## Cell-surface glycoproteins of human RPMI-8226 myeloma cells treated with DMSO vehicle (1 to 109 of 1749)

RPMI-8226 myeloma cells were cultured for 72 hours with 0.1% DMSO. These cells are the vehicle control for treatments with all-trans retinoic acid, azacytidine and panobinostat, drugs that have been found to raise surface CD38, with the aim of boosting anti-CD38 antibody therapy. Surface glycoproteins were biotinylated through their sugar chains, captured on neutravidin beads and measured by label-free mass spectrometry.

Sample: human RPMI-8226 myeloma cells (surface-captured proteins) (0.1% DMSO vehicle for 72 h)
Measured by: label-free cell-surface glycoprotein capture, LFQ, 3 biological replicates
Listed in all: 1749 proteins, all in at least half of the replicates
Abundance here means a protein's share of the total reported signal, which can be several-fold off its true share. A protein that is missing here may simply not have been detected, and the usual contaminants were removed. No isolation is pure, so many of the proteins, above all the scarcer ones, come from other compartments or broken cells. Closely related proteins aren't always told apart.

{"rank": 1, "gene": "SLC3A2", "name": "Amino acid transporter heavy chain SLC3A2", "amount (ppm)": 50000, "usual_location": "apical cell membrane and cell membrane"}
{"rank": 2, "gene": "EEF1A1/EEF1A1P5", "name": "Elongation factor 1-alpha 1", "amount (ppm)": 31000, "usual_location": "cytoplasm and nucleus"}
{"rank": 3, "gene": "ATP1A1", "name": "Sodium/potassium-transporting ATPase subunit alpha-1", "amount (ppm)": 17000, "usual_location": "cell membrane and basolateral cell membrane"}
{"rank": 4, "gene": "HSPA5", "name": "Endoplasmic reticulum chaperone BiP", "amount (ppm)": 17000, "usual_location": "endoplasmic reticulum and melanosome"}
{"rank": 5, "gene": "ACTG1/ACTB", "name": "Actin, cytoplasmic 2", "amount (ppm)": 15000, "usual_location": "cytoplasm and cytoskeleton"}
{"rank": 6, "gene": "ICAM1", "name": "Intercellular adhesion molecule 1", "amount (ppm)": 15000, "usual_location": "membrane"}
{"rank": 7, "gene": "HLA-DRB1", "name": "HLA class II histocompatibility antigen, DRB1 beta chain", "amount (ppm)": 14000, "usual_location": "cell membrane and endoplasmic reticulum"}
{"rank": 8, "gene": "HLA-A", "name": "HLA class I histocompatibility antigen, A alpha chain", "amount (ppm)": 13000, "usual_location": "cell membrane and endoplasmic reticulum"}
{"rank": 9, "gene": "PKM", "name": "Pyruvate kinase PKM", "amount (ppm)": 13000, "usual_location": "cytoplasm and nucleus"}
{"rank": 10, "gene": "TUBA1B", "name": "Tubulin alpha-1B chain", "amount (ppm)": 12000, "usual_location": "cytoplasm and cytoskeleton"}
{"rank": 11, "gene": "HSP90AB1", "name": "Heat shock protein HSP 90-beta", "amount (ppm)": 11000, "usual_location": "cytoplasm and melanosome"}
{"rank": 12, "gene": "ATP5F1A", "name": "ATP synthase F(1) complex subunit alpha, mitochondrial", "amount (ppm)": 10000, "usual_location": "mitochondrion and cell membrane"}
{"rank": 13, "gene": "TFRC", "name": "Transferrin receptor protein 1", "amount (ppm)": 9300, "usual_location": "cell membrane and melanosome"}
{"rank": 14, "gene": "HSP90B1", "name": "Endoplasmin", "amount (ppm)": 9100, "usual_location": "endoplasmic reticulum and sarcoplasmic reticulum lumen"}
{"rank": 15, "gene": "RPS9", "name": "Small ribosomal subunit protein uS4", "amount (ppm)": 8600, "usual_location": "cytoplasm and nucleus"}
{"rank": 16, "gene": "RPS3", "name": "Small ribosomal subunit protein uS3", "amount (ppm)": 7700, "usual_location": "cytoplasm and nucleus"}
{"rank": 17, "gene": "TUBB", "name": "Tubulin beta chain", "amount (ppm)": 7600, "usual_location": "cytoplasm and cytoskeleton"}
{"rank": 18, "gene": "PARP1", "name": "Poly [ADP-ribose] polymerase 1", "amount (ppm)": 7100, "usual_location": "chromosome and nucleus"}
{"rank": 19, "gene": "CYBB", "name": "NADPH oxidase 2", "amount (ppm)": 6900, "usual_location": "cell membrane"}
{"rank": 20, "gene": "HLA-DRA", "name": "HLA class II histocompatibility antigen, DR alpha chain", "amount (ppm)": 6900, "usual_location": "cell membrane and endoplasmic reticulum"}
{"rank": 21, "gene": "ATP1B3", "name": "Sodium/potassium-transporting ATPase subunit beta-3", "amount (ppm)": 6800, "usual_location": "apical cell membrane and basolateral cell membrane"}
{"rank": 22, "gene": "TXNDC5", "name": "Thioredoxin domain-containing protein 5", "amount (ppm)": 6800, "usual_location": "endoplasmic reticulum"}
{"rank": 23, "gene": "VIM", "name": "Vimentin", "amount (ppm)": 6700, "usual_location": "cytoplasm and cytoskeleton"}
{"rank": 24, "gene": "BSG", "name": "Basigin", "amount (ppm)": 6500, "usual_location": "melanosome and cell membrane"}
{"rank": 25, "gene": "HLA-B", "name": "HLA class I histocompatibility antigen, B alpha chain", "amount (ppm)": 6400, "usual_location": "cell membrane and endoplasmic reticulum"}
{"rank": 26, "gene": "SLC7A5", "name": "Large neutral amino acids transporter small subunit 1", "amount (ppm)": 6100, "usual_location": "apical cell membrane and cell membrane"}
{"rank": 27, "gene": "HSPA8", "name": "Heat shock cognate 71 kDa protein", "amount (ppm)": 5900, "usual_location": "cytoplasm and melanosome"}
{"rank": 28, "gene": "HYOU1", "name": "Hypoxia up-regulated protein 1", "amount (ppm)": 5700, "usual_location": "endoplasmic reticulum"}
{"rank": 29, "gene": "GANAB", "name": "Neutral alpha-glucosidase AB", "amount (ppm)": 5700, "usual_location": "endoplasmic reticulum and Golgi"}
{"rank": 30, "gene": "MYH9", "name": "Myosin-9", "amount (ppm)": 5500, "usual_location": "cytoplasm and cytoskeleton"}
{"rank": 31, "gene": "GGT1/GGT3P/GGT2P", "name": "Glutathione hydrolase 1 proenzyme", "amount (ppm)": 5400, "usual_location": "cell membrane"}
{"rank": 32, "gene": "FASN", "name": "Fatty acid synthase", "amount (ppm)": 5300, "usual_location": "cytoplasm and melanosome"}
{"rank": 33, "gene": "AHNAK", "name": "Neuroblast differentiation-associated protein AHNAK", "amount (ppm)": 5200, "usual_location": "nucleus"}
{"rank": 34, "gene": "HSPD1", "name": "60 kDa heat shock protein, mitochondrial", "amount (ppm)": 5100, "usual_location": "mitochondrion"}
{"rank": 35, "gene": "CD47", "name": "Leukocyte surface antigen CD47", "amount (ppm)": 5000, "usual_location": "cell membrane"}
{"rank": 36, "gene": "SLC25A6", "name": "ADP/ATP translocase 3", "amount (ppm)": 4800, "usual_location": "mitochondrion and membrane"}
{"rank": 37, "gene": "B2M", "name": "Beta-2-microglobulin", "amount (ppm)": 4400, "usual_location": "secreted and cell surface"}
{"rank": 38, "gene": "RAN", "name": "GTP-binding nuclear protein Ran", "amount (ppm)": 4400, "usual_location": "nucleus and cytoplasm"}
{"rank": 39, "gene": "TUFM", "name": "Elongation factor Tu, mitochondrial", "amount (ppm)": 4100, "usual_location": "mitochondrion"}
{"rank": 40, "gene": "CD38", "name": "ADP-ribosyl cyclase/cyclic ADP-ribose hydrolase 1", "amount (ppm)": 4100, "usual_location": "cell surface and membrane"}
{"rank": 41, "gene": "RPS11", "name": "Small ribosomal subunit protein uS17", "amount (ppm)": 4000, "usual_location": "cytoplasm and nucleus"}
{"rank": 42, "gene": "EPRS1", "name": "Bifunctional glutamate/proline--tRNA ligase", "amount (ppm)": 3900, "usual_location": "cytoplasm and cytosol"}
{"rank": 43, "gene": "MYO5A", "name": "Unconventional myosin-Va", "amount (ppm)": 3900, "usual_location": ""}
{"rank": 44, "gene": "PPIA", "name": "Peptidyl-prolyl cis-trans isomerase A", "amount (ppm)": 3600, "usual_location": "cytoplasm and secreted"}
{"rank": 45, "gene": "RPN1", "name": "Dolichyl-diphosphooligosaccharide--protein glycosyltransferase subunit 1", "amount (ppm)": 3600, "usual_location": "endoplasmic reticulum and melanosome"}
{"rank": 46, "gene": "CANX", "name": "Calnexin", "amount (ppm)": 3600, "usual_location": "endoplasmic reticulum and mitochondrion"}
{"rank": 47, "gene": "SLC1A5", "name": "Neutral amino acid transporter B(0)", "amount (ppm)": 3600, "usual_location": "cell membrane and melanosome"}
{"rank": 48, "gene": "SLC1A4", "name": "Neutral amino acid transporter A", "amount (ppm)": 3600, "usual_location": "membrane and melanosome"}
{"rank": 49, "gene": "UBA52/RPS27A/UBB/…", "name": "Ubiquitin-ribosomal protein eL40 fusion protein", "amount (ppm)": 3500, "usual_location": "cytoplasm and nucleus"}
{"rank": 50, "gene": "EEF2", "name": "Elongation factor 2", "amount (ppm)": 3400, "usual_location": "cytoplasm and nucleus"}
{"rank": 51, "gene": "HSP90AA1", "name": "Heat shock protein HSP 90-alpha", "amount (ppm)": 3400, "usual_location": "nucleus and cytoplasm"}
{"rank": 52, "gene": "RPS23", "name": "Small ribosomal subunit protein uS12", "amount (ppm)": 3400, "usual_location": "cytoplasm and cytosol"}
{"rank": 53, "gene": "RPL4", "name": "Large ribosomal subunit protein uL4", "amount (ppm)": 3400, "usual_location": "cytoplasm"}
{"rank": 54, "gene": "H2BC14/H2BC15/H2BC9/…", "name": "Histone H2B type 1-M", "amount (ppm)": 3400, "usual_location": "nucleus and chromosome"}
{"rank": 55, "gene": "RPS15A", "name": "Small ribosomal subunit protein uS8", "amount (ppm)": 3300, "usual_location": "cytoplasm and nucleus"}
{"rank": 56, "gene": "NPM1", "name": "Nucleophosmin", "amount (ppm)": 3300, "usual_location": "nucleus and nucleolus"}
{"rank": 57, "gene": "HNRNPU", "name": "Heterogeneous nuclear ribonucleoprotein U", "amount (ppm)": 3300, "usual_location": "nucleus and chromosome"}
{"rank": 58, "gene": "BST2", "name": "Bone marrow stromal antigen 2", "amount (ppm)": 3200, "usual_location": "Golgi and cell membrane"}
{"rank": 59, "gene": "ICAM3", "name": "Intercellular adhesion molecule 3", "amount (ppm)": 3200, "usual_location": "membrane"}
{"rank": 60, "gene": "LRPPRC", "name": "Leucine-rich PPR motif-containing protein, mitochondrial", "amount (ppm)": 3100, "usual_location": "mitochondrion and nucleus"}
{"rank": 61, "gene": "RPS2", "name": "Small ribosomal subunit protein uS5", "amount (ppm)": 2900, "usual_location": "cytoplasm and nucleus"}
{"rank": 62, "gene": "PCCA", "name": "Propionyl-CoA carboxylase alpha chain, mitochondrial", "amount (ppm)": 2800, "usual_location": "mitochondrion"}
{"rank": 63, "gene": "P4HB", "name": "Protein disulfide-isomerase", "amount (ppm)": 2800, "usual_location": "endoplasmic reticulum and melanosome"}
{"rank": 64, "gene": "SLC38A5", "name": "Sodium-coupled neutral amino acid transporter 5", "amount (ppm)": 2800, "usual_location": "cell membrane"}
{"rank": 65, "gene": "RPL27A", "name": "Large ribosomal subunit protein uL15", "amount (ppm)": 2700, "usual_location": "cytoplasm"}
{"rank": 66, "gene": "HSPA9", "name": "Stress-70 protein, mitochondrial", "amount (ppm)": 2700, "usual_location": "mitochondrion and nucleus"}
{"rank": 67, "gene": "IMMT", "name": "MICOS complex subunit MIC60", "amount (ppm)": 2600, "usual_location": "mitochondrion"}
{"rank": 68, "gene": "SLC29A1", "name": "Equilibrative nucleoside transporter 1", "amount (ppm)": 2600, "usual_location": "basolateral cell membrane and apical cell membrane"}
{"rank": 69, "gene": "RPL13", "name": "Large ribosomal subunit protein eL13", "amount (ppm)": 2500, "usual_location": "cytoplasm"}
{"rank": 70, "gene": "PRDX1", "name": "Peroxiredoxin-1", "amount (ppm)": 2500, "usual_location": "cytoplasm and melanosome"}
{"rank": 71, "gene": "NARS1", "name": "Asparagine--tRNA ligase, cytoplasmic", "amount (ppm)": 2400, "usual_location": "cytoplasm"}
{"rank": 72, "gene": "P2RX7", "name": "P2X purinoceptor 7", "amount (ppm)": 2400, "usual_location": "cell membrane"}
{"rank": 73, "gene": "EEF1G", "name": "Elongation factor 1-gamma", "amount (ppm)": 2400, "usual_location": ""}
{"rank": 74, "gene": "STOM", "name": "Stomatin", "amount (ppm)": 2300, "usual_location": "cell membrane and cytoplasm"}
{"rank": 75, "gene": "ALDOA", "name": "Fructose-bisphosphate aldolase A", "amount (ppm)": 2300, "usual_location": "cytoplasm and myofibril"}
{"rank": 76, "gene": "RPL7A", "name": "Large ribosomal subunit protein eL8", "amount (ppm)": 2200, "usual_location": "cytoplasm"}
{"rank": 77, "gene": "IQGAP1", "name": "Ras GTPase-activating-like protein IQGAP1", "amount (ppm)": 2200, "usual_location": "cell membrane and nucleus"}
{"rank": 78, "gene": "H2AC14/H2AC12/H2AJ/…", "name": "Histone H2A type 1-J", "amount (ppm)": 2200, "usual_location": "nucleus and chromosome"}
{"rank": 79, "gene": "SND1", "name": "Staphylococcal nuclease domain-containing protein 1", "amount (ppm)": 2200, "usual_location": "cytoplasm and nucleus"}
{"rank": 80, "gene": "UQCRC2", "name": "Cytochrome b-c1 complex subunit 2, mitochondrial", "amount (ppm)": 2100, "usual_location": "mitochondrion"}
{"rank": 81, "gene": "CLTC", "name": "Clathrin heavy chain 1", "amount (ppm)": 2100, "usual_location": "cytoplasmic vesicle membrane and membrane"}
{"rank": 82, "gene": "UBA1", "name": "Ubiquitin-like modifier-activating enzyme 1", "amount (ppm)": 2000, "usual_location": "cytoplasm and mitochondrion"}
{"rank": 83, "gene": "HNRNPA2B1", "name": "Heterogeneous nuclear ribonucleoproteins A2/B1", "amount (ppm)": 2000, "usual_location": "nucleus and nucleoplasm"}
{"rank": 84, "gene": "ABCC1", "name": "Multidrug resistance-associated protein 1", "amount (ppm)": 2000, "usual_location": "cell membrane and basolateral cell membrane"}
{"rank": 85, "gene": "LMNA", "name": "Prelamin-A/C", "amount (ppm)": 2000, "usual_location": "nucleus and nucleoplasm"}
{"rank": 86, "gene": "EEF1D", "name": "Elongation factor 1-delta", "amount (ppm)": 2000, "usual_location": "nucleus"}
{"rank": 87, "gene": "MCCC2", "name": "Methylcrotonoyl-CoA carboxylase beta chain, mitochondrial", "amount (ppm)": 2000, "usual_location": "mitochondrion"}
{"rank": 88, "gene": "SLC25A5", "name": "ADP/ATP translocase 2", "amount (ppm)": 2000, "usual_location": "mitochondrion and membrane"}
{"rank": 89, "gene": "RPS6", "name": "Small ribosomal subunit protein eS6", "amount (ppm)": 1900, "usual_location": "cytoplasm and nucleus"}
{"rank": 90, "gene": "ITGB7", "name": "Integrin beta-7", "amount (ppm)": 1900, "usual_location": "cell membrane"}
{"rank": 91, "gene": "FBL", "name": "rRNA 2'-O-methyltransferase fibrillarin", "amount (ppm)": 1900, "usual_location": "nucleus and nucleolus"}
{"rank": 92, "gene": "CD74", "name": "HLA class II histocompatibility antigen gamma chain", "amount (ppm)": 1900, "usual_location": "cell membrane and endoplasmic reticulum"}
{"rank": 93, "gene": "CPNE3", "name": "Copine-3", "amount (ppm)": 1900, "usual_location": "nucleus and cytoplasm"}
{"rank": 94, "gene": "LMAN1", "name": "Protein ERGIC-53", "amount (ppm)": 1900, "usual_location": "endoplasmic reticulum and Golgi"}
{"rank": 95, "gene": "MCM7", "name": "DNA replication licensing factor MCM7", "amount (ppm)": 1900, "usual_location": "nucleus and chromosome"}
{"rank": 96, "gene": "VARS1", "name": "Valine--tRNA ligase", "amount (ppm)": 1900, "usual_location": ""}
{"rank": 97, "gene": "SMPDL3B", "name": "Acid sphingomyelinase-like phosphodiesterase 3b", "amount (ppm)": 1900, "usual_location": "secreted and cell membrane"}
{"rank": 98, "gene": "CYBA", "name": "Cytochrome b-245 light chain", "amount (ppm)": 1800, "usual_location": "cell membrane"}
{"rank": 99, "gene": "PRKDC", "name": "DNA-dependent protein kinase catalytic subunit", "amount (ppm)": 1800, "usual_location": "nucleus and nucleolus"}
{"rank": 100, "gene": "GNAI2", "name": "Guanine nucleotide-binding protein G(i) subunit alpha-2", "amount (ppm)": 1800, "usual_location": "cytoplasm and cytoskeleton"}
{"rank": 101, "gene": "ABCC4", "name": "ATP-binding cassette sub-family C member 4", "amount (ppm)": 1800, "usual_location": "basolateral cell membrane and apical cell membrane"}
{"rank": 102, "gene": "RPL24", "name": "Large ribosomal subunit protein eL24", "amount (ppm)": 1800, "usual_location": "cytoplasm"}
{"rank": 103, "gene": "PRPF8", "name": "Pre-mRNA-processing-splicing factor 8", "amount (ppm)": 1800, "usual_location": "nucleus"}
{"rank": 104, "gene": "HNRNPA1/HNRNPA1L2", "name": "Heterogeneous nuclear ribonucleoprotein A1", "amount (ppm)": 1800, "usual_location": "nucleus and cytoplasm"}
{"rank": 105, "gene": "IMPDH2", "name": "Inosine-5'-monophosphate dehydrogenase 2", "amount (ppm)": 1700, "usual_location": "cytoplasm and nucleus"}
{"rank": 106, "gene": "RPL27", "name": "Large ribosomal subunit protein eL27", "amount (ppm)": 1700, "usual_location": "cytoplasm and cytosol"}
{"rank": 107, "gene": "ANXA2/ANXA2P2", "name": "Annexin A2", "amount (ppm)": 1700, "usual_location": "secreted and extracellular space"}
{"rank": 108, "gene": "NAMPT", "name": "Nicotinamide phosphoribosyltransferase", "amount (ppm)": 1700, "usual_location": "nucleus and cytoplasm"}
{"rank": 109, "gene": "EIF4A1", "name": "Eukaryotic initiation factor 4A-I", "amount (ppm)": 1700, "usual_location": "cytoplasm and perinuclear region"}

Prominent surface proteins include SLC3A2, the Na+/K+-ATPase, ICAM1, HLA class I and II chains, transferrin receptor, CD47 and CD38. Abundant cytoplasmic, ribosomal and mitochondrial proteins such as elongation factor 1-alpha, pyruvate kinase and ribosomal subunits also rank high, so the capture is enriched for the surface but not pure.